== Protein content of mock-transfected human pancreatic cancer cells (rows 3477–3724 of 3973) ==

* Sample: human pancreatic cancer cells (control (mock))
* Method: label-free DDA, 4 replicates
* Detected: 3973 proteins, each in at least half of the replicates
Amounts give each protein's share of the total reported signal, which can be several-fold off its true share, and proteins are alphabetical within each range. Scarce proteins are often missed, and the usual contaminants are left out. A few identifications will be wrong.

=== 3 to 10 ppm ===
{"Gene": "ABCC4", "Name": "ATP-binding cassette sub-family C member 4"}
{"Gene": "ABCF3", "Name": "ATP-binding cassette sub-family F member 3"}
{"Gene": "ABRAXAS1", "Name": "BRCA1-A complex subunit Abraxas 1"}
{"Gene": "ACTR8", "Name": "Actin-related protein 8"}
{"Gene": "ADAM15", "Name": "Disintegrin and metalloproteinase domain-containing protein 15"}
{"Gene": "ADNP2", "Name": "Activity-dependent neuroprotector homeobox protein 2"}
{"Gene": "ADO", "Name": "2-aminoethanethiol dioxygenase"}
{"Gene": "AKAP9", "Name": "A-kinase anchor protein 9"}
{"Gene": "AKT1", "Name": "RAC-alpha serine/threonine-protein kinase"}
{"Gene": "ANKRD17", "Name": "Ankyrin repeat domain-containing protein 17"}
{"Gene": "ANKZF1", "Name": "tRNA endonuclease ANKZF1"}
{"Gene": "APPL1", "Name": "DCC-interacting protein 13-alpha"}
{"Gene": "ARAP1", "Name": "Arf-GAP with Rho-GAP domain, ANK repeat and PH domain-containing protein 1"}
{"Gene": "ARHGAP17", "Name": "Rho GTPase-activating protein 17"}
{"Gene": "ARHGEF1", "Name": "Rho guanine nucleotide exchange factor 1"}
{"Gene": "ARHGEF7", "Name": "Rho guanine nucleotide exchange factor 7"}
{"Gene": "ARID3A", "Name": "AT-rich interactive domain-containing protein 3A"}
{"Gene": "ATP5PF", "Name": "ATP synthase peripheral stalk subunit F6, mitochondrial"}
{"Gene": "B3GNT5", "Name": "Lactosylceramide 1,3-N-acetyl-beta-D-glucosaminyltransferase"}
{"Gene": "BUD23", "Name": "18S rRNA (guanine-N(7))-methyltransferase"}
{"Gene": "BUD31", "Name": "Protein BUD31 homolog"}
{"Gene": "C8orf33", "Name": "UPF0488 protein C8orf33"}
{"Gene": "CAMSAP2", "Name": "Calmodulin-regulated spectrin-associated protein 2"}
{"Gene": "CAST", "Name": "Calpastatin"}
{"Gene": "CC2D1B", "Name": "Coiled-coil and C2 domain-containing protein 1B"}
{"Gene": "CCDC25", "Name": "Coiled-coil domain-containing protein 25"}
{"Gene": "CCNY", "Name": "Cyclin-Y"}
{"Gene": "CDC42BPA", "Name": "Serine/threonine-protein kinase MRCK alpha"}
{"Gene": "CDC42BPB", "Name": "Serine/threonine-protein kinase MRCK beta"}
{"Gene": "CDCA2", "Name": "Cell division cycle-associated protein 2"}
{"Gene": "CDK2", "Name": "Cyclin-dependent kinase 2"}
{"Gene": "CDK5", "Name": "Cyclin-dependent kinase 5"}
{"Gene": "CEMIP2", "Name": "Cell surface hyaluronidase CEMIP2"}
{"Gene": "CGN", "Name": "Cingulin"}
{"Gene": "CHD8", "Name": "Chromodomain-helicase-DNA-binding protein 8"}
{"Gene": "CHP1", "Name": "Calcineurin B homologous protein 1"}
{"Gene": "CLN6", "Name": "Ceroid-lipofuscinosis neuronal protein 6"}
{"Gene": "CNNM2", "Name": "Metal transporter CNNM2"}
{"Gene": "COG1", "Name": "Conserved oligomeric Golgi complex subunit 1"}
{"Gene": "COG3", "Name": "Conserved oligomeric Golgi complex subunit 3"}
{"Gene": "COMMD2", "Name": "COMM domain-containing protein 2"}
{"Gene": "CPNE8", "Name": "Copine-8"}
{"Gene": "CRELD1", "Name": "Protein disulfide isomerase CRELD1"}
{"Gene": "CRK", "Name": "Adapter molecule crk"}
{"Gene": "CSK", "Name": "Tyrosine-protein kinase CSK"}
{"Gene": "CSNK1E", "Name": "Casein kinase I isoform epsilon"}
{"Gene": "CTNNA1", "Name": "Catenin alpha-1"}
{"Gene": "DCP1A", "Name": "mRNA-decapping enzyme 1A"}
{"Gene": "DCUN1D5", "Name": "DCN1-like protein 5"}
{"Gene": "DHRS13", "Name": "Dehydrogenase/reductase SDR family member 13"}
{"Gene": "DHX29", "Name": "ATP-dependent RNA helicase DHX29"}
{"Gene": "DHX35", "Name": "Probable ATP-dependent RNA helicase DHX35"}
{"Gene": "DHX36", "Name": "ATP-dependent DNA/RNA helicase DHX36"}
{"Gene": "DOCK1", "Name": "Dedicator of cytokinesis protein 1"}
{"Gene": "DSCC1", "Name": "Sister chromatid cohesion protein DCC1"}
{"Gene": "EIF2B1", "Name": "Translation initiation factor eIF2B subunit alpha"}
{"Gene": "EIF4EBP1", "Name": "Eukaryotic translation initiation factor 4E-binding protein 1"}
{"Gene": "EXOSC1", "Name": "Exosome complex component CSL4"}
{"Gene": "EYA4", "Name": "Protein phosphatase EYA4"}
{"Gene": "FHIP2A", "Name": "FHF complex subunit HOOK interacting protein 2A"}
{"Gene": "FMNL2", "Name": "Formin-like protein 2"}
{"Gene": "GCFC2", "Name": "Intron Large complex component GCFC2"}
{"Gene": "GIT1", "Name": "ARF GTPase-activating protein GIT1"}
{"Gene": "GMPPA", "Name": "Mannose-1-phosphate guanylyltransferase regulatory subunit alpha"}
{"Gene": "GMPR2", "Name": "GMP reductase 2"}
{"Gene": "GNL1", "Name": "Guanine nucleotide-binding protein-like 1"}
{"Gene": "GNL3L", "Name": "Guanine nucleotide-binding protein-like 3-like protein"}
{"Gene": "GOSR1", "Name": "Golgi SNAP receptor complex member 1"}
{"Gene": "GPALPP1", "Name": "GPALPP motifs-containing protein 1"}
{"Gene": "GTPBP2", "Name": "GTP-binding protein 2"}
{"Gene": "GUF1", "Name": "Translation factor GUF1, mitochondrial"}
{"Gene": "HBS1L", "Name": "HBS1-like protein"}
{"Gene": "HDAC3", "Name": "Histone deacetylase 3"}
{"Gene": "HLA-B", "Name": "HLA class I histocompatibility antigen, B alpha chain"}
{"Gene": "HMGCS1", "Name": "Hydroxymethylglutaryl-CoA synthase, cytoplasmic"}
{"Gene": "HMGXB4", "Name": "HMG domain-containing protein 4"}
{"Gene": "ICAM5", "Name": "Intercellular adhesion molecule 5"}
{"Gene": "IFIT5", "Name": "Interferon-induced protein with tetratricopeptide repeats 5"}
{"Gene": "ILK", "Name": "Scaffold protein ILK"}
{"Gene": "ILKAP", "Name": "Integrin-linked kinase-associated serine/threonine phosphatase 2C"}
{"Gene": "IMPDH1", "Name": "Inosine-5'-monophosphate dehydrogenase 1"}
{"Gene": "ING2", "Name": "Inhibitor of growth protein 2"}
{"Gene": "ING4", "Name": "Inhibitor of growth protein 4"}
{"Gene": "INTS10", "Name": "Integrator complex subunit 10"}
{"Gene": "INTS2", "Name": "Integrator complex subunit 2"}
{"Gene": "ITPR2", "Name": "Inositol 1,4,5-trisphosphate-gated calcium channel ITPR2"}
{"Gene": "ITPRIP", "Name": "Inositol 1,4,5-trisphosphate receptor-interacting protein"}
{"Gene": "ITSN1", "Name": "Intersectin-1"}
{"Gene": "KANSL2", "Name": "KAT8 regulatory NSL complex subunit 2"}
{"Gene": "KIF11", "Name": "Kinesin-like protein KIF11"}
{"Gene": "KIF1A", "Name": "Kinesin-like protein KIF1A"}
{"Gene": "KIF22", "Name": "Kinesin-like protein KIF22"}
{"Gene": "KIF2C", "Name": "Kinesin-like protein KIF2C"}
{"Gene": "KLC2", "Name": "Kinesin light chain 2"}
{"Gene": "LENG8", "Name": "Leukocyte receptor cluster member 8"}
{"Gene": "LIN54", "Name": "Protein lin-54 homolog"}
{"Gene": "LRCH3", "Name": "DISP complex protein LRCH3"}
{"Gene": "LRRC8D", "Name": "Volume-regulated anion channel subunit LRRC8D"}
{"Gene": "LTV1", "Name": "Protein LTV1 homolog"}
{"Gene": "MACF1", "Name": "Microtubule-actin cross-linking factor 1, isoforms 1/2/3/4/5"}
{"Gene": "MANBA", "Name": "Beta-mannosidase"}
{"Gene": "MAP2K2", "Name": "Dual specificity mitogen-activated protein kinase kinase 2"}
{"Gene": "MAPKAPK2", "Name": "MAP kinase-activated protein kinase 2"}
{"Gene": "MARK2", "Name": "Serine/threonine-protein kinase MARK2"}
{"Gene": "MED17", "Name": "Mediator of RNA polymerase II transcription subunit 17"}
{"Gene": "MED18", "Name": "Mediator of RNA polymerase II transcription subunit 18"}
{"Gene": "MED22", "Name": "Mediator of RNA polymerase II transcription subunit 22"}
{"Gene": "METAP1", "Name": "Methionine aminopeptidase 1"}
{"Gene": "MIDEAS", "Name": "Mitotic deacetylase-associated SANT domain protein"}
{"Gene": "MLLT1", "Name": "Protein ENL"}
{"Gene": "MOB1B", "Name": "MOB kinase activator 1B"}
{"Gene": "MORF4L1", "Name": "Mortality factor 4-like protein 1"}
{"Gene": "MRI1", "Name": "Methylthioribose-1-phosphate isomerase"}
{"Gene": "MRPL57", "Name": "Large ribosomal subunit protein mL63"}
{"Gene": "MSH3", "Name": "DNA mismatch repair protein Msh3"}
{"Gene": "MTG2", "Name": "Mitochondrial ribosome-associated GTPase 2"}
{"Gene": "NAA50", "Name": "N-alpha-acetyltransferase 50"}
{"Gene": "NAAA", "Name": "N-acylethanolamine-hydrolyzing acid amidase"}
{"Gene": "NACC1", "Name": "Nucleus accumbens-associated protein 1"}
{"Gene": "NCOA2", "Name": "Nuclear receptor coactivator 2"}
{"Gene": "NCOR2", "Name": "Nuclear receptor corepressor 2"}
{"Gene": "NDC80", "Name": "Kinetochore protein NDC80 homolog"}
{"Gene": "NEPRO", "Name": "Nucleolus and neural progenitor protein"}
{"Gene": "NME6", "Name": "Nucleoside diphosphate kinase 6"}
{"Gene": "NOMO2", "Name": "BOS complex subunit NOMO2"}
{"Gene": "NOSIP", "Name": "Nitric oxide synthase-interacting protein"}
{"Gene": "NRAS", "Name": "GTPase NRas"}
{"Gene": "NSRP1", "Name": "Nuclear speckle splicing regulatory protein 1"}
{"Gene": "NT5C", "Name": "5'(3')-deoxyribonucleotidase, cytosolic type"}
{"Gene": "NUDT9", "Name": "ADP-ribose pyrophosphatase, mitochondrial"}
{"Gene": "NUMB", "Name": "Protein numb homolog"}
{"Gene": "OBSL1", "Name": "Obscurin-like protein 1"}
{"Gene": "OGA", "Name": "Protein O-GlcNAcase"}
{"Gene": "OLFM2", "Name": "Noelin-2"}
{"Gene": "ORAI1", "Name": "Calcium release-activated calcium channel protein 1"}
{"Gene": "OSBPL3", "Name": "Oxysterol-binding protein-related protein 3"}
{"Gene": "PAPOLA", "Name": "Poly(A) polymerase alpha"}
{"Gene": "PDK2", "Name": "[Pyruvate dehydrogenase (acetyl-transferring)] kinase isozyme 2, mitochondrial"}
{"Gene": "PDP2", "Name": "[Pyruvate dehydrogenase [acetyl-transferring]]-phosphatase 2, mitochondrial"}
{"Gene": "PEA15", "Name": "Astrocytic phosphoprotein PEA-15"}
{"Gene": "PHLDB3", "Name": "Pleckstrin homology-like domain family B member 3"}
{"Gene": "PIEZO1", "Name": "Piezo-type mechanosensitive ion channel component 1"}
{"Gene": "PIP4K2C", "Name": "Phosphatidylinositol 5-phosphate 4-kinase type-2 gamma"}
{"Gene": "PISD", "Name": "Phosphatidylserine decarboxylase proenzyme, mitochondrial"}
{"Gene": "PLA2G4A", "Name": "Cytosolic phospholipase A2"}
{"Gene": "PLA2G4C", "Name": "Cytosolic phospholipase A2 gamma"}
{"Gene": "PNPLA2", "Name": "Patatin-like phospholipase domain-containing protein 2"}
{"Gene": "POMT1", "Name": "Protein O-mannosyl-transferase 1"}
{"Gene": "PPCS", "Name": "Phosphopantothenate--cysteine ligase"}
{"Gene": "PPFIBP1", "Name": "Liprin-beta-1"}
{"Gene": "PPM1H", "Name": "Protein phosphatase 1H"}
{"Gene": "PPP1R12C", "Name": "Protein phosphatase 1 regulatory subunit 12C"}
{"Gene": "PPP4R3A", "Name": "Serine/threonine-protein phosphatase 4 regulatory subunit 3A"}
{"Gene": "PRG4", "Name": "Proteoglycan 4"}
{"Gene": "PRPSAP1", "Name": "Phosphoribosyl pyrophosphate synthase-associated protein 1"}
{"Gene": "PRRC1", "Name": "Protein PRRC1"}
{"Gene": "PXMP2", "Name": "Peroxisomal membrane protein 2"}
{"Gene": "RAB11FIP5", "Name": "Rab11 family-interacting protein 5"}
{"Gene": "RAB2B", "Name": "Ras-related protein Rab-2B"}
{"Gene": "RAB3A", "Name": "Ras-related protein Rab-3A"}
{"Gene": "RAB4B", "Name": "Ras-related protein Rab-4B"}
{"Gene": "RAP2A", "Name": "Ras-related protein Rap-2a"}
{"Gene": "RBMX2", "Name": "RNA-binding motif protein, X-linked 2"}
{"Gene": "REEP3", "Name": "Receptor expression-enhancing protein 3"}
{"Gene": "RHOA", "Name": "Transforming protein RhoA"}
{"Gene": "RIN1", "Name": "Ras and Rab interactor 1"}
{"Gene": "RNF149", "Name": "E3 ubiquitin-protein ligase RNF149"}
{"Gene": "RNF169", "Name": "E3 ubiquitin-protein ligase RNF169"}
{"Gene": "RPIA", "Name": "Ribose-5-phosphate isomerase"}
{"Gene": "RPP25L", "Name": "Ribonuclease P protein subunit p25-like protein"}
{"Gene": "RRM2", "Name": "Ribonucleoside-diphosphate reductase subunit M2"}
{"Gene": "SACS", "Name": "Sacsin"}
{"Gene": "SCLY", "Name": "Selenocysteine lyase"}
{"Gene": "SEC14L1", "Name": "SEC14-like protein 1"}
{"Gene": "SEC24D", "Name": "Protein transport protein Sec24D"}
{"Gene": "SLC12A6", "Name": "Solute carrier family 12 member 6"}
{"Gene": "SLC12A9", "Name": "Solute carrier family 12 member 9"}
{"Gene": "SLC15A4", "Name": "Solute carrier family 15 member 4"}
{"Gene": "SLC17A5", "Name": "Sialin"}
{"Gene": "SLC27A1", "Name": "Long-chain fatty acid transport protein 1"}
{"Gene": "SLC29A1", "Name": "Equilibrative nucleoside transporter 1"}
{"Gene": "SLU7", "Name": "Pre-mRNA-splicing factor SLU7"}
{"Gene": "SMAP2", "Name": "Stromal membrane-associated protein 2"}
{"Gene": "SNX1", "Name": "Sorting nexin-1"}
{"Gene": "SRSF4", "Name": "Serine/arginine-rich splicing factor 4"}
{"Gene": "STRN4", "Name": "Striatin-4"}
{"Gene": "TAF4", "Name": "Transcription initiation factor TFIID subunit 4"}
{"Gene": "TAPT1", "Name": "Transmembrane anterior posterior transformation protein 1 homolog"}
{"Gene": "TBC1D10A", "Name": "TBC1 domain family member 10A"}
{"Gene": "TFCP2", "Name": "Alpha-globin transcription factor CP2"}
{"Gene": "TGS1", "Name": "Trimethylguanosine synthase"}
{"Gene": "THBS3", "Name": "Thrombospondin-3"}
{"Gene": "TJP2", "Name": "Tight junction protein 2"}
{"Gene": "TMEM115", "Name": "Transmembrane protein 115"}
{"Gene": "TMEM201", "Name": "Transmembrane protein 201"}
{"Gene": "TOP3A", "Name": "DNA topoisomerase 3-alpha"}
{"Gene": "TP53I3", "Name": "Quinone oxidoreductase PIG3"}
{"Gene": "TPD52", "Name": "Tumor protein D52"}
{"Gene": "TRIM24", "Name": "Transcription intermediary factor 1-alpha"}
{"Gene": "TRIM27", "Name": "Zinc finger protein RFP"}
{"Gene": "TRIP6", "Name": "Thyroid receptor-interacting protein 6"}
{"Gene": "TUBB4A", "Name": "Tubulin beta-4A chain"}
{"Gene": "TYRP1", "Name": "5,6-dihydroxyindole-2-carboxylic acid oxidase"}
{"Gene": "UBE2E2", "Name": "Ubiquitin-conjugating enzyme E2 E2"}
{"Gene": "UBE2J1", "Name": "Ubiquitin-conjugating enzyme E2 J1"}
{"Gene": "UBFD1", "Name": "Ubiquitin domain-containing protein UBFD1"}
{"Gene": "UBLCP1", "Name": "Ubiquitin-like domain-containing CTD phosphatase 1"}
{"Gene": "UBN2", "Name": "Ubinuclein-2"}
{"Gene": "UHRF2", "Name": "E3 ubiquitin-protein ligase UHRF2"}
{"Gene": "USP15", "Name": "Ubiquitin carboxyl-terminal hydrolase 15"}
{"Gene": "VAC14", "Name": "Protein VAC14 homolog"}
{"Gene": "VPS11", "Name": "Vacuolar protein sorting-associated protein 11 homolog"}
{"Gene": "VPS25", "Name": "Vacuolar protein-sorting-associated protein 25"}
{"Gene": "WAPL", "Name": "Wings apart-like protein homolog"}
{"Gene": "WNK4", "Name": "Serine/threonine-protein kinase WNK4"}
{"Gene": "XRN1", "Name": "5'-3' exoribonuclease 1"}
{"Gene": "YTHDF2", "Name": "YTH domain-containing family protein 2"}
{"Gene": "ZBTB11", "Name": "Zinc finger and BTB domain-containing protein 11"}
{"Gene": "ZC2HC1A", "Name": "Zinc finger C2HC domain-containing protein 1A"}
{"Gene": "ZNF462", "Name": "Zinc finger protein 462"}
{"Gene": "ZNF516", "Name": "Zinc finger protein 516"}
{"Gene": "ZNF579", "Name": "Zinc finger protein 579"}
{"Gene": "ZNF654", "Name": "Zinc finger protein 654"}
{"Gene": "ZNF668", "Name": "Zinc finger protein 668"}
{"Gene": "ZWILCH", "Name": "Protein zwilch homolog"}

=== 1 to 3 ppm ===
{"Gene": "ACTR1B", "Protein": "Beta-centractin"}
{"Gene": "BCAS2", "Protein": "Pre-mRNA-splicing factor SPF27"}
{"Gene": "CHLSN", "Protein": "Protein cholesin"}
{"Gene": "CNNM3", "Protein": "Metal transporter CNNM3"}
{"Gene": "CPNE2", "Protein": "Copine-2"}
{"Gene": "DCP1B", "Protein": "mRNA-decapping enzyme 1B"}
{"Gene": "GFUS", "Protein": "GDP-L-fucose synthase"}
{"Gene": "MAP1A", "Protein": "Microtubule-associated protein 1A"}
{"Gene": "NR2F6", "Protein": "Nuclear receptor subfamily 2 group F member 6"}
{"Gene": "NUDT6", "Protein": "Nucleoside diphosphate-linked moiety X motif 6"}
{"Gene": "OXNAD1", "Protein": "Oxidoreductase NAD-binding domain-containing protein 1"}
{"Gene": "PDXDC1", "Protein": "Pyridoxal-dependent decarboxylase domain-containing protein 1"}
{"Gene": "PLS1", "Protein": "Plastin-1"}
{"Gene": "PMM2", "Protein": "Phosphomannomutase 2"}
{"Gene": "RNF170", "Protein": "E3 ubiquitin-protein ligase RNF170"}
{"Gene": "RNH1", "Protein": "Ribonuclease inhibitor"}
{"Gene": "RYBP", "Protein": "RING1 and YY1-binding protein"}
{"Gene": "SCAF4", "Protein": "SR-related and CTD-associated factor 4"}
{"Gene": "SCARF2", "Protein": "Scavenger receptor class F member 2"}
{"Gene": "SLC30A1", "Protein": "Proton-coupled zinc antiporter SLC30A1"}
{"Gene": "UFM1", "Protein": "Ubiquitin-fold modifier 1"}
{"Gene": "VARS2", "Protein": "Valine--tRNA ligase, mitochondrial"}
{"Gene": "ZC3H7B", "Protein": "Zinc finger CCCH domain-containing protein 7B"}